H0VAK6 (Enoyl-CoA hydratase 1) in Cavia porcellus

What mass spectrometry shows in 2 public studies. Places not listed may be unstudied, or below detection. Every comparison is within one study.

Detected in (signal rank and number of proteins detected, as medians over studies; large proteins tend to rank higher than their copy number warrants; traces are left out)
retina — rank 1400 of 6600 (1 study)
choroid — rank 1400 of 6700 (1 study)
sclera — rank 1500 of 6100 (1 study)
cochlea — rank 860 of 1300 (1 study)